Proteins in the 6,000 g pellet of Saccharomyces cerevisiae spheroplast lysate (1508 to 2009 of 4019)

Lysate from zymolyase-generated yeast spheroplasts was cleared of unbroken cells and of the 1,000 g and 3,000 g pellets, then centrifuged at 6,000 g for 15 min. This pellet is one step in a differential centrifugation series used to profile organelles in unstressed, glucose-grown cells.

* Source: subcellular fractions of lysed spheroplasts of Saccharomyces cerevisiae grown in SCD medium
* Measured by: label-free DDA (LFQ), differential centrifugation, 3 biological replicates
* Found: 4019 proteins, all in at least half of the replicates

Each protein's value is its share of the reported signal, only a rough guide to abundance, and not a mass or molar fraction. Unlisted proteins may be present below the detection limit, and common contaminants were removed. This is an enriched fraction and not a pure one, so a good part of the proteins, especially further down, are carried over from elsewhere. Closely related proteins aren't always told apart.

gene	accession	protein	share (ppm)
AUR1	P36107	Inositol phosphorylceramide synthase catalytic subunit AUR1	87
BOI1	P38041	BEM1-interacting protein 1	87
ARC19	P33204	Actin-related protein 2/3 complex subunit 4	87
BUD21	Q08492	U3 small nucleolar RNA-associated protein 16	87
STE14	P32584	Protein-S-isoprenylcysteine O-methyltransferase	87
UBP1	P25037	Ubiquitin carboxyl-terminal hydrolase 1	87
NOP9	P47077	Nucleolar protein 9	86
YIL002W-A	Q3E7Z5	Uncharacterized protein YIL002W-A	86
VPS15	P22219	Serine/threonine-protein kinase VPS15	86
HNM1	P19807	Choline transporter	86
YPT10	P38146	GTP-binding protein YPT10	86
HCH1	P53834	Hsp90 co-chaperone HCH1	86
MDY2	Q12285	Ubiquitin-like protein MDY2	86
OSH3	P38713	Oxysterol-binding protein homolog 3	86
FRE6	Q12473	Ferric reductase transmembrane component 6	86
HPT1	Q04178	Hypoxanthine-guanine phosphoribosyltransferase	85
RSM28	Q03430	Small ribosomal subunit protein mS46	85
MTR4	P47047	ATP-dependent RNA helicase DOB1	85
SPT15	P13393	TATA-box-binding protein	85
RSM24	Q03976	Small ribosomal subunit protein mS35	85
ARE1	P25628	Sterol O-acyltransferase 1	85
TRP2	P00899	Anthranilate synthase component 1	85
VPS33	P20795	Vacuolar protein sorting-associated protein 33	85
RET2	P43621	Coatomer subunit delta	85
EMC6	Q12431	ER membrane protein complex subunit 6	85
HOS3	Q02959	Histone deacetylase HOS3	85
FLC3	P53121	Putative flavin carrier protein 3	85
HOL1	P53389	Protein HOL1	84
GCD10	P41814	tRNA (adenine(58)-N(1))-methyltransferase non-catalytic subunit TRM6	84
RIO1	Q12196	Serine/threonine-protein kinase RIO1	84
RFC4	P40339	Replication factor C subunit 4	84
COX15	P40086	Heme A synthase COX15	84
NTE1	Q04958	Lysophospholipase NTE1	84
HMF1	P40037	Protein HMF1	84
DST1	P07273	Transcription elongation factor S-II	84
DNF2	Q12675	Phospholipid-transporting ATPase DNF2	83
ARC18	Q05933	Actin-related protein 2/3 complex subunit 3	83
NOT3	P06102	General negative regulator of transcription subunit 3	83
SYP1	P25623	Suppressor of yeast profilin deletion	83
RFS1	P38234	Protein RFS1	83
SKT5	P34226	Chitin synthase regulator SKT5	83
DNF1	P32660	Phospholipid-transporting ATPase DNF1	83
NPL4	P33755	Nuclear protein localization protein 4	83
SOL3	P38858	6-phosphogluconolactonase 3	83
GFA1	P14742	Glutamine--fructose-6-phosphate aminotransferase [isomerizing]	83
ALD4	P46367	Potassium-activated aldehyde dehydrogenase, mitochondrial	83
RIX1	P38883	Pre-rRNA-processing protein RIX1	82
RET3	P53600	Coatomer subunit zeta	82
TY2A-C	P25383	Transposon Ty2-C Gag polyprotein	82
OSH2	Q12451	Oxysterol-binding protein homolog 2	82
PIR1	Q03178	Cell wall mannoprotein PIR1	82
PPN1	Q04119	Endopolyphosphatase	82
YER156C	P40093	MYG1 protein YER156C	82
NMD4	Q12129	Nonsense-mediated decay protein 4	82
RPT4	P53549	26S proteasome subunit RPT4	82
ETT1	Q08421	Enhancer of translation termination 1	82
ALG8	P40351	Dolichyl pyrophosphate Glc1Man9GlcNAc2 alpha-1,3-glucosyltransferase	82
DCP1	Q12517	mRNA-decapping enzyme subunit 1	82
SCL1	P21243	Proteasome subunit alpha type-1	82
MRPL35	Q06678	Large ribosomal subunit protein mL38	82
EFG1	Q3E705	rRNA-processing protein EFG1	81
PHO87	P25360	Inorganic phosphate transporter PHO87	81
TAF14	P35189	Transcription initiation factor TFIID subunit 14	81
AAT1	Q01802	Aspartate aminotransferase, mitochondrial	81
NPT1	P39683	Nicotinate phosphoribosyltransferase	81
SRV2	P17555	Adenylyl cyclase-associated protein	81
FET4	P40988	Low-affinity Fe(2+) transport protein	81
MID2	P36027	Cell wall integrity sensor MID2	81
MOT2	P34909	General negative regulator of transcription subunit 4	81
PNO1	Q99216	Pre-rRNA-processing protein PNO1	81
SFI1	Q12369	Protein SFI1	81
RPT2	P40327	26S proteasome regulatory subunit 4 homolog	81
LCL2	Q08045	Long chronological lifespan protein 2	81
YDR222W	Q04925	SVF1-like protein YDR222W	81
ARP8	Q12386	Actin-like protein ARP8	80
CIR2	Q08822	Probable electron transfer flavoprotein-ubiquinone oxidoreductase, mitochondrial	80
RRP3	P38712	ATP-dependent rRNA helicase RRP3	80
RER2	P35196	Dehydrodolichyl diphosphate synthase complex subunit RER2	80
PRX1	P34227	Peroxiredoxin PRX1, mitochondrial	80
BFR2	Q06631	Protein BFR2	80
WTM1	Q12363	Transcriptional modulator WTM1	80
TCO89	Q08921	Target of rapamycin complex 1 subunit TCO89	80
TPD3	P31383	Protein phosphatase PP2A regulatory subunit A	80
TAF6	P53040	SAGA complex/transcription factor TFIID complex subunit TAF6	80
ZRT1	P32804	Zinc-regulated transporter 1	80
TIM21	P53220	Mitochondrial import inner membrane translocase subunit TIM21	80
PRE1	P22141	Proteasome subunit beta type-4	79
PAL1	Q05518	Protein PAL1	79
LDB7	P38210	Chromatin structure-remodeling complex protein RSC14	79
CTS1	P29029	Endochitinase	79
SPB1	P25582	27S pre-rRNA (guanosine(2922)-2'-O)-methyltransferase	79
KTR4	P38131	Probable mannosyltransferase KTR4	79
SEC1	P30619	Protein transport protein SEC1	79
PRS5	Q12265	Ribose-phosphate pyrophosphokinase 5	79
VPS17	P32913	Vacuolar protein sorting-associated protein 17	79
DBP8	P38719	ATP-dependent RNA helicase DBP8	79
LCP5	P40079	U3 small nucleolar ribonucleoprotein protein LCP5	79
GCS1	P35197	ADP-ribosylation factor GTPase-activating protein GCS1	79
SAC3	P46674	Nuclear mRNA export protein SAC3	79
RFC5	P38251	Replication factor C subunit 5	79
PBP2	P38151	PAB1-binding protein 2	79
SRP14	P38985	Signal recognition particle subunit SRP14	78
URA4	P20051	Dihydroorotase	78
POP2	P39008	Poly(A) ribonuclease POP2	78
LIP5	P32875	Lipoyl synthase, mitochondrial	78
SHO1	P40073	High osmolarity signaling protein SHO1	78
DTD1	Q07648	D-aminoacyl-tRNA deacylase	78
RPN11	P43588	Ubiquitin carboxyl-terminal hydrolase RPN11	78
YCL012C	Q8J0M4	UPF0357 protein YCL012C	78
YPQ2	Q06328	Vacuolar arginine/histidine antiporter YPQ2	78
SEC39	Q12745	Protein transport protein SEC39	78
PRD1	P25375	Saccharolysin	78
MRPL50	P53724	Large ribosomal subunit protein bL9m	78
APE1	P14904	Vacuolar aminopeptidase 1	77
PUP3	P25451	Proteasome subunit beta type-3	77
DAK1	P54838	Dihydroxyacetone kinase 1	77
TIP20	P33891	Protein transport protein TIP20	77
NVJ1	P38881	Nucleus-vacuole junction protein 1	77
YOS9	Q99220	Protein OS-9 homolog	77
YPK2	P18961	Serine/threonine-protein kinase YPK2/YKR2	77
MIC26	P50087	MICOS subunit MIC26	77
RPF1	P38805	Ribosome production factor 1	77
VPS62	P53285	Vacuolar protein sorting-associated protein 62	77
BNA4	P38169	Kynurenine 3-monooxygenase	77
RSA4	P25382	Ribosome assembly protein 4	77
CDC28	P00546	Cyclin-dependent kinase 1	76
IDI1	P15496	Isopentenyl-diphosphate delta-isomerase	76
HSL7	P38274	Protein arginine N-methyltransferase HSL7	76
AKL1	P38080	Serine/threonine-protein kinase AKL1	76
GCN2	P15442	eIF-2-alpha kinase GCN2	76
CKA1	P15790	Casein kinase II subunit alpha	76
ALG6	Q12001	Dolichyl pyrophosphate Man9GlcNAc2 alpha-1,3-glucosyltransferase	76
IRR1	P40541	Cohesin subunit SCC3	76
MRPL3	P36516	Large ribosomal subunit protein mL44	76
TY1B-LR3	P0C2I6	Transposon Ty1-LR3 Gag-Pol polyprotein	76
MRP13	P12686	Small ribosomal subunit protein mS27	76
UTP23	Q12339	rRNA-processing protein UTP23	75
URB2	P47108	Nucleolar pre-ribosomal-associated protein 2	75
AFG3	P39925	Mitochondrial inner membrane m-AAA protease component YTA10	75
YDC1	Q02896	Alkaline ceramidase YDC1	75
RPT3	P33298	26S proteasome regulatory subunit 6B homolog	75
YNL134C	P53912	Uncharacterized protein YNL134C	75
RPC53	P25441	DNA-directed RNA polymerase III subunit RPC4	75
NMA1	Q06178	Nicotinamide/nicotinic acid mononucleotide adenylyltransferase 1	75
YLR001C	Q07895	FAS1 domain-containing protein YLR001C	75
BUD20	Q08004	Bud site selection protein 20	75
MRX1	P40050	MIOREX complex component 1	75
SRP68	P38687	Signal recognition particle subunit SRP68	74
PDX3	P38075	Pyridoxamine 5'-phosphate oxidase	74
LYS2	P07702	L-2-aminoadipate reductase	74
BMS1	Q08965	Ribosome biogenesis protein BMS1	74
WHI2	P12611	Growth regulation protein	74
CFT2	Q12102	Cleavage factor two protein 2	74
VHT1	P53241	Vitamin H transporter	74
TAO3	P40468	Cell morphogenesis protein PAG1	74
MDN1	Q12019	Midasin	74
RBL2	P48606	Tubulin-specific chaperone A	74
POL30	P15873	Proliferating cell nuclear antigen	74
PWP1	P21304	Periodic tryptophan protein 1	74
CIT2	P08679	Citrate synthase, peroxisomal	74
RFA3	P26755	Replication factor A protein 3	74
RPN3	P40016	26S proteasome regulatory subunit RPN3	74
NIT3	P49954	Omega-amidase NIT3	73
MRP4	P32902	Small ribosomal subunit protein uS2m	73
RFC2	P40348	Replication factor C subunit 2	73
SAM4	Q08985	Homocysteine S-methyltransferase 2	73
IOC2	Q12072	ISWI one complex protein 2	73
CSM1	P25651	Monopolin complex subunit CSM1	73
SIN3	P22579	Transcriptional regulatory protein SIN3	73
TUB1	P09733	Tubulin alpha-1 chain	73
ECM32	P32644	Putative ATP-dependent RNA helicase ECM32	73
DCP2	P53550	m7GpppN-mRNA hydrolase	73
GCD1	P09032	Translation initiation factor eIF2B subunit gamma	73
UTP11	P34247	U3 small nucleolar RNA-associated protein 11	73
HSE1	P38753	Class E vacuolar protein-sorting machinery protein HSE1	73
SEC65	P29478	Signal recognition particle subunit SEC65	73
VPS13	Q07878	Intermembrane lipid transfer protein VPS13	73
TMA22	P47089	Translation machinery-associated protein 22	72
MCY1	P53206	Putative mitochondrial cysteine synthase	72
SLF1	Q12034	Protein SLF1	72
TOS7	Q08157	Uncharacterized membrane protein TOS7	72
GCD14	P46959	tRNA (adenine(58)-N(1))-methyltransferase catalytic subunit TRM61	72
CDC24	P11433	Cell division control protein 24	72
SER3	P40054	D-3-phosphoglycerate dehydrogenase 1	72
DIM1	P41819	Dimethyladenosine transferase	72
RXT2	P38255	Transcriptional regulatory protein RXT2	72
SAS10	Q12136	Something about silencing protein 10	72
NAM9	P27929	Small ribosomal subunit protein uS4m	72
PRE3	P38624	Proteasome subunit beta type-1	72
ESF2	P53743	Pre-rRNA-processing protein ESF2	72
TSR1	Q07381	Ribosome biogenesis protein TSR1	72
SPT10	P35208	Protein SPT10	72
IPI3	P53877	Pre-rRNA-processing protein IPI3	72
MRP49	P32388	Large ribosomal subunit protein mL61	71
TOM71	P38825	Protein TOM71	71
UFD2	P54860	E4 ubiquitin-protein ligase UFD2	71
MAP2	P38174	Methionine aminopeptidase 2	71
RPD3	P32561	Histone deacetylase RPD3	71
HOG1	P32485	Mitogen-activated protein kinase HOG1	71
RTS1	P38903	Serine/threonine-protein phosphatase 2A 56 kDa regulatory subunit delta isoform	71
ARA1	P38115	D-arabinose dehydrogenase [NAD(P)+] heavy chain	71
RFA1	P22336	Replication factor A protein 1	71
INO4	P13902	Protein INO4	71
COY1	P34237	Protein CASP	71
DPH5	P32469	Diphthine methyl ester synthase	71
DUS3	Q06053	tRNA-dihydrouridine(47) synthase [NAD(P)(+)]	71
PCF11	P39081	Protein PCF11	71
SCY1	P53009	Protein kinase-like protein SCY1	71
YRB2	P40517	Ran-specific GTPase-activating protein 2	71
PAP1	P29468	Poly(A) polymerase	70
MIT1	P40002	Transcriptional regulator MIT1	70
ADE13	Q05911	Adenylosuccinate lyase	70
COA3	Q3E7B2	Cytochrome c oxidase assembly factor 3, mitochondrial	70
RFA2	P26754	Replication factor A protein 2	70
NOB1	Q08444	20S-pre-rRNA D-site endonuclease NOB1	70
RSM10	Q03201	Small ribosomal subunit protein uS10m	70
PAR32	Q12515	Protein PAR32	70
RNA15	P25299	mRNA 3'-end-processing protein RNA15	70
RSC3	Q06639	Chromatin structure-remodeling complex protein RSC3	70
GIP3	Q03016	GLC7-interacting protein 3	70
RIM11	P38615	Serine/threonine-protein kinase RIM11/MSD1	70
VTH2/VTH1	P40890	VPS10 homolog 2	70
MSN4	P33749	Zinc finger protein MSN4	70
MRPL23	Q12487	Large ribosomal subunit protein uL13m	70
GPI12	P23797	N-acetylglucosaminyl-phosphatidylinositol de-N-acetylase	70
HST1	P53685	NAD-dependent protein deacetylase HST1	69
RPH1	P39956	DNA damage-responsive transcriptional repressor RPH1	69
GRX6	Q12438	Monothiol glutaredoxin-6	69
PAM17	P36147	Presequence translocated-associated motor subunit PAM17, mitochondrial	69
SDA1	P53313	Protein SDA1	69
GEA2	P39993	ARF guanine-nucleotide exchange factor 2	69
MEU1	Q07938	S-methyl-5'-thioadenosine phosphorylase	69
MSH6	Q03834	DNA mismatch repair protein MSH6	69
ALG13	P53178	UDP-N-acetylglucosamine transferase subunit ALG13	69
PAM1	P37304	Protein PAM1	69
MSH2	P25847	DNA mismatch repair protein MSH2	68
ERG8	P24521	Phosphomevalonate kinase	68
GFD1	Q04839	mRNA transport factor GFD1	68
YCR023C	P25351	Major facilitator superfamily domain-containing protein YCR023C	68
MRC1	P25588	Mediator of replication checkpoint protein 1	68
MHP1	P43638	MAP-homologous protein 1	68
RPC11	Q04307	DNA-directed RNA polymerase III subunit RPC10	68
ARP4	P80428	Actin-related protein 4	68
RCM1	P53972	25S rRNA (cytosine(2278)-C(5))-methyltransferase	68
RSM25	P40496	Small ribosomal subunit protein mS23	68
REX4	Q08237	RNA exonuclease 4	68
BUD22	Q04347	Bud site selection protein 22	68
RPN13	O13563	26S proteasome regulatory subunit RPN13	68
RPN2	P32565	26S proteasome regulatory subunit RPN2	68
GET4	Q12125	Golgi to ER traffic protein 4	68
UIP3	P39547	ULP1-interacting protein 3	68
MMS1	Q06211	E3 ubiquitin-protein ligase linker protein MMS1	67
NCB2	Q92317	Negative cofactor 2 complex subunit beta	67
REP1	P03871	Partitioning protein REP1	67
RSC58	Q07979	Chromatin structure-remodeling complex protein RSC58	67
SMC1	P32908	Structural maintenance of chromosomes protein 1	67
OPT1	P40897	Oligopeptide transporter 1	67
GDT1	P38301	Divalent cation/proton antiporter GDT1	67
SLA2	P33338	Protein SLA2	67
MRPS35	P53292	Small ribosomal subunit protein mS45	67
CCH1	P50077	Calcium-channel protein CCH1	67
ANT1	Q06497	Peroxisomal adenine nucleotide transporter 1	67
TRM112	P53738	Multifunctional methyltransferase subunit TRM112	67
EFM5	P53200	Protein-lysine N-methyltransferase EFM5	67
VPS38	Q05919	Vacuolar protein sorting-associated protein 38	67
SFK1	P35735	Protein SFK1	67
PEX14	P53112	Peroxisomal membrane protein PEX14	67
TRX3	P25372	Thioredoxin-3, mitochondrial	67
GNT1	Q12096	Glucose N-acetyltransferase 1	66
RSM19	P53733	Small ribosomal subunit protein uS19m	66
PAN1	P32521	Actin cytoskeleton-regulatory complex protein PAN1	66
VAC14	Q06708	Vacuole morphology and inheritance protein 14	66
RFC1	P38630	Replication factor C subunit 1	66
SEC20	P28791	Protein transport protein SEC20	66
RAD52	P06778	DNA repair and recombination protein RAD52	66
YPR148C	Q06523	Uncharacterized protein YPR148C	66
CLA4	P48562	Serine/threonine-protein kinase CLA4	66
TAF12	Q03761	SAGA complex/transcription factor TFIID complex subunit TAF12	66
CBP3	P21560	Protein CBP3, mitochondrial	66
PUP1	P25043	Proteasome subunit beta type-2	66
SMC4	Q12267	Structural maintenance of chromosomes protein 4	66
SRO7	Q12038	Lethal(2) giant larvae protein homolog SRO7	65
PFY1	P07274	Profilin	65
ECM1	P39715	Shuttling pre-60S factor ECM1	65
PST1	Q12355	Cell wall mannoprotein PST1	65
RBG2	P53295	Ribosome-interacting GTPase 2	65
VPS27	P40343	Vacuolar protein sorting-associated protein 27	65
ACH1	P32316	Acetyl-CoA hydrolase	65
RMD9	P53140	RNA-binding protein RMD9, mitochondrial	65
RCL1	Q08096	rRNA processing protein RCL1	65
RPN5	Q12250	26S proteasome regulatory subunit RPN5	65
RSM26	P47141	Small ribosomal subunit protein mS42	65
UME1	Q03010	Transcriptional regulatory protein UME1	65
AIM14	P53109	Probable metalloreductase AIM14	65
FHL1	P39521	Pre-rRNA-processing protein FHL1	64
CAP1	P28495	F-actin-capping protein subunit alpha	64
BNI1	P41832	Protein BNI1	64
HMT1	P38074	Protein arginine N-methyltransferase 1	64
PET123	P17558	Small ribosomal subunit protein mS26	64
TRM3	Q07527	tRNA (guanosine(18)-2'-O)-methyltransferase	64
YJR124C	P47159	Uncharacterized membrane protein YJR124C	64
PEX30	Q06169	Peroxisomal membrane protein PEX30	64
SCD6	P45978	Protein SCD6	64
HRD1	Q08109	ERAD-associated E3 ubiquitin-protein ligase HRD1	64
VHC1	P38329	Vacuolar cation-chloride cotransporter 1	64
OXA1	P39952	Mitochondrial inner membrane protein OXA1	64
RRP6	Q12149	Exosome complex exonuclease RRP6	64
DRE2	P36152	Fe-S cluster assembly protein DRE2	64
SVF1	Q05515	Ceramide-binding protein SVF1	64
CDC53	Q12018	Cell division control protein 53	64
UBP6	P43593	Ubiquitin carboxyl-terminal hydrolase 6	64
RPB11	P38902	DNA-directed RNA polymerase II subunit RPB11	63
PRE8	P23639	Proteasome subunit alpha type-2	63
ERP6	P53198	Protein ERP6	63
IOC3	P43596	ISWI one complex protein 3	63
VID22	Q05934	Vacuolar import and degradation protein 22	63
ELP3	Q02908	Elongator complex protein 3	63
LYS9	P38999	Saccharopine dehydrogenase [NADP(+), L-glutamate-forming]	63
MTC1	P47018	Maintenance of telomere capping protein 1	63
CNB1	P25296	Calcineurin subunit B	63
SST2	P11972	Protein SST2	63
EMW1	P42842	Essential for maintenance of the cell wall protein 1	63
GPI18	P38211	GPI mannosyltransferase 2	63
ARL3	Q02804	ADP-ribosylation factor-like protein 3	63
WWM1	P43582	WW domain-containing protein WWM1	63
MSS4	P38994	Phosphatidylinositol 4-phosphate 5-kinase MSS4	63
RSC30	P38781	Chromatin structure-remodeling complex protein RSC30	63
MRPL33	P20084	Large ribosomal subunit protein uL30m	62
MUP1	P50276	High-affinity methionine permease	62
COX17	Q12287	Cytochrome c oxidase copper chaperone	62
TCD1	P38756	tRNA threonylcarbamoyladenosine dehydratase 1	62
FCF2	Q12035	rRNA-processing protein FCF2	62
DRS1	P32892	ATP-dependent RNA helicase DRS1	62
ORC4	P54791	Origin recognition complex subunit 4	62
ASG1	P40467	Activator of stress genes 1	62
SVL3	Q03088	Styryl dye vacuolar localization protein 3	62
IMH1	Q06704	Golgin IMH1	62
DFG5	Q05031	Mannan endo-1,6-alpha-mannosidase DFG5	62
MRPS9	P38120	Small ribosomal subunit protein uS9m	62
PDP3	Q06188	NuA3 HAT complex component PDP3	62
CHS2	P14180	Chitin synthase 2	62
NAB6	Q03735	RNA-binding protein NAB6	61
ERV2	Q12284	FAD-linked sulfhydryl oxidase ERV2	61
ORT1	Q12375	Mitochondrial ornithine transporter 1	61
RIM2	P38127	Mitochondrial pyrimidine nucleotide transporter RIM2	61
ADE4	P04046	Amidophosphoribosyltransferase	61
ALB1	P47019	Ribosome biogenesis protein ALB1	61
TPO2	P53283	Polyamine transporter 2	61
MRPS5	P33759	Small ribosomal subunit protein uS5m	61
HPR1	P17629	THO complex subunit HPR1	61
MCX1	P38323	ATP-dependent clpX-like chaperone, mitochondrial	61
HEM2	P05373	Delta-aminolevulinic acid dehydratase	61
MIC27	P50945	MICOS complex subunit MIC27	61
YGR283C	P53336	Putative methyltransferase YGR283C	61
RPC34	P32910	DNA-directed RNA polymerase III subunit RPC6	60
MRP20	P32387	Large ribosomal subunit protein uL23m	60
MYO3	P36006	Myosin-3	60
MPS2	P53159	Monopolar spindle protein 2	60
RFC3	P38629	Replication factor C subunit 3	60
SQT1	P35184	Ribosome assembly protein SQT1	60
CLP1	Q08685	mRNA cleavage and polyadenylation factor CLP1	60
LRS4	Q04087	Monopolin complex subunit LRS4	60
ASI2	P53895	Protein ASI2	60
CYT2	Q00873	Holocytochrome-c1 synthase	60
LSO2	Q3E772	Protein LSO2	60
CBK1	P53894	Serine/threonine-protein kinase CBK1	60
PRE2	P30656	Proteasome subunit beta type-5	60
MSC3	Q05812	Meiotic sister-chromatid recombination protein 3	60
PPX1	P38698	Polyphosphatase	59
CAB5	Q03941	Dephospho-CoA kinase CAB5	59
CHS5	Q12114	Chitin biosynthesis protein CHS5	59
CSA1	Q06616	CDC5 pindle pole body anchor protein 1	59
PGM1	P33401	Phosphoglucomutase 1	59
YEH2	Q07950	Sterol esterase 2	59
MRPS28	P21771	Small ribosomal subunit protein uS15m	59
ENP2	P48234	Ribosome biogenesis protein ENP2	59
MRPL20	P22354	Large ribosomal subunit protein mL58	59
NOP53	Q12080	Ribosome biogenesis protein NOP53	59
BNA3	P47039	Probable kynurenine--oxoglutarate transaminase BNA3	59
MRPL1	Q04599	Large ribosomal subunit protein uL1m	59
NOP14	Q99207	Nucleolar complex protein 14	59
LSB6	P42951	Phosphatidylinositol 4-kinase LSB6	59
RPS9A	O13516	Small ribosomal subunit protein uS4A	59
IST1	P53843	Vacuolar protein sorting-associated protein IST1	59
ARO7	P32178	Chorismate mutase	59
UBC13	P52490	Ubiquitin-conjugating enzyme E2 13	59
VPS24	P36095	Vacuolar protein-sorting-associated protein 24	59
TGL1	P34163	Sterol esterase TGL1	59
PUS7	Q08647	Multisubstrate pseudouridine synthase 7	58
MDH2	P22133	Malate dehydrogenase, cytoplasmic	58
FMN1	Q03778	Riboflavin kinase	58
MZM1	Q03429	Mitochondrial zinc maintenance protein 1, mitochondrial	58
MRPL19	P53875	Large ribosomal subunit protein uL11m	58
THG1	P53215	tRNA(His) guanylyltransferase	58
CKB1	P43639	Casein kinase II subunit beta	58
SEM1	O94742	26S proteasome complex subunit SEM1	58
USE1	P53146	Protein transport protein USE1	58
DFG10	P40526	Polyprenal reductase	58
OPY2	Q06810	Protein OPY2	58
MRPS17	Q03246	Small ribosomal subunit protein uS17m	58
ULP1	Q02724	Ubiquitin-like-specific protease 1	58
RTT102	P53330	Regulator of Ty1 transposition protein 102	58
CPR2	P23285	Peptidyl-prolyl cis-trans isomerase B	58
YTA12	P40341	Mitochondrial inner membrane m-AAA protease component YTA12	58
BRL1	P38770	Nucleus export protein BRL1	58
MCM2	P29469	DNA replication licensing factor MCM2	58
TAH11	P47112	Cell division cycle protein CDT1	58
ATM1	P40416	Iron-sulfur clusters transporter ATM1, mitochondrial	57
PPN2	P40152	Zinc-dependent endopolyphosphatase	57
MRPS18	P42847	Small ribosomal subunit protein uS11m	57
SWI4	P25302	Regulatory protein SWI4	57
LAM6	Q08001	Membrane-anchored lipid-binding protein LAM6	57
END3	P39013	Actin cytoskeleton-regulatory complex protein END3	57
COG4	Q06096	Conserved oligomeric Golgi complex subunit 4	57
UFD1	P53044	Ubiquitin fusion degradation protein 1	57
EXO84	P38261	Exocyst complex component EXO84	57
FCY1	Q12178	Cytosine deaminase	57
GRX1	P25373	Glutaredoxin-1	57
YOR1	P53049	Oligomycin resistance ATP-dependent permease YOR1	57
RAX1	Q08760	Bud site selection protein RAX1	57
YHL017W	P38745	Uncharacterized membrane protein YHL071W	57
GAL11	P19659	Mediator of RNA polymerase II transcription subunit 15	57
TMA20	P89886	Translation machinery-associated protein 20	57
QRI1	P43123	UDP-N-acetylglucosamine pyrophosphorylase	57
FCF1	Q05498	rRNA-processing protein FCF1	57
YJR015W	P47090	Uncharacterized endoplasmic reticulum membrane protein YJR015W	57
MAF1	P41910	Repressor of RNA polymerase III transcription MAF1	57
REP2	P03872	Partitioning protein REP2	56
INP53	Q12271	Polyphosphatidylinositol phosphatase INP53	56
YNR066C	P53752	Uncharacterized membrane glycoprotein YNR066C	56
MGM1	P32266	Dynamin-like GTPase MGM1, mitochondrial	56
BRR6	P53062	Nucleus export protein BRR6	56
BNI5	P53890	Bud neck protein 5	56
AST2	P39945	Protein AST2	56
PTR2	P32901	Peptide transporter PTR2	56
PEP8	P40335	Carboxypeptidase Y-deficient protein 8	56
YRF1-6/YRF1-7/YRF1-3/…	P53819	Y' element ATP-dependent helicase protein 1 copy 6	56
AIM24	P47127	Altered inheritance of mitochondria protein 24, mitochondrial	56
MRI1	Q06489	Methylthioribose-1-phosphate isomerase	56
DUT1	P33317	Deoxyuridine 5'-triphosphate nucleotidohydrolase	56
THP3	Q12049	Protein THP3	56
SEC10	Q06245	Exocyst complex component SEC10	56
MSI1	P13712	Histone-binding protein MSI1	56
MDG1	P53885	Signal transduction protein MDG1	56
YGR250C	P53316	Uncharacterized RNA-binding protein YGR250C	56
YLR179C	Q06252	Uncharacterized protein YLR179C	56
MRPS8	Q03799	Small ribosomal subunit protein uS8m	56
BCP1	Q06338	Protein BCP1	55
UTP14	Q04500	U3 small nucleolar RNA-associated protein 14	55
RSM23	Q01163	Small ribosomal subunit protein mS29	55
YMR31	P19955	Alpha-ketoglutarate dehydrogenase subunit 4, mitochondrial	55
MSC6	Q08818	Meiotic sister-chromatid recombination protein 6, mitochondrial	55
NBA1	Q08229	Protein NBA1	55
ASP1	P38986	L-asparaginase 1	55
RSM7	P47150	Small ribosomal subunit protein uS7m	55
MRPL40	P36534	Large ribosomal subunit protein uL24m	55
ARP5	P53946	Actin-related protein 5	55
MRP17	P28778	Small ribosomal subunit protein bS6m	55
SIP5	P40210	Protein SIP5	55
TRM82	Q03774	tRNA (guanine-N(7)-)-methyltransferase non-catalytic subunit TRM82	55
RGD1	P38339	RHO GTPase-activating protein RGD1	55
TPM2	P40414	Tropomyosin-2	55
ISW2	Q08773	ISWI chromatin-remodeling complex ATPase ISW2	55
TAF1	P46677	Transcription initiation factor TFIID subunit 1	55
ADE17	P38009	Bifunctional purine biosynthesis protein ADE17	55
PRP22	P24384	Pre-mRNA-splicing factor ATP-dependent RNA helicase PRP22	55
ENT3	P47160	Epsin-3	55
COS1/COS3/COS2	P53822	Protein COS1	55
ENP1	P38333	Essential nuclear protein 1	55
MRPS12	P53732	Small ribosomal subunit protein uS12m	54
CTR1	P49573	Copper transport protein CTR1	54
SPC72	P39723	Gamma tubulin complex adapter SPC72	54
COQ1	P18900	Hexaprenyl pyrophosphate synthase, mitochondrial	54
VPS64	Q03944	Vacuolar protein sorting-associated protein 64	54
ALG14	P38242	UDP-N-acetylglucosamine transferase subunit ALG14	54
EOS1	P53938	N-glycosylation protein EOS1	54
PTC4	P38089	Protein phosphatase 2C homolog 4	54
LCB5	Q06147	Sphingoid long chain base kinase 5	54
OCH1	P31755	Initiation-specific alpha-1,6-mannosyltransferase	54
ACE2	P21192	Metallothionein expression activator	54
SDS3	P40505	Transcriptional regulatory protein SDS3	54
ARI1	P53111	NADPH-dependent aldehyde reductase ARI1	54
FMP30	Q02883	N-acyl-phosphatidylethanolamine-hydrolyzing phospholipase D, mitochondrial	54
PKH2	Q12236	Serine/threonine-protein kinase PKH2	54
RAX2	Q12465	Bud site selection protein RAX2	54
RPC37	P36121	DNA-directed RNA polymerase III subunit RPC5	54
GCD7	P32502	Translation initiation factor eIF2B subunit beta	54
IMG1	P25626	Large ribosomal subunit protein bL19m	54
SPN1	Q06505	Transcription factor SPN1	54
ECM25	P32525	Protein ECM25	53
YKL033W-A	Q86ZR7	Probable pseudouridine-5'-phosphatase YKL033W-A	53
TIM54	P47045	Mitochondrial import inner membrane translocase subunit TIM54	53
SET2	P46995	Histone-lysine N-methyltransferase, H3 lysine-36 specific	53
DAP1	Q12091	Damage response protein 1	53
PCM1	P38628	Phosphoacetylglucosamine mutase	53
GCD2	P12754	Translation initiation factor eIF2B subunit delta	53
YDL124W	Q07551	NADPH-dependent alpha-keto amide reductase	53
WHI3	P34761	Protein WHI3	53
CUP1-2/CUP1-1	P0CX81	Copper metallothionein 1-2	53
SER2	P42941	Phosphoserine phosphatase	53
AIM17	P23180	Probable oxidoreductase AIM17	53
SNF1	P06782	Carbon catabolite-derepressing protein kinase	53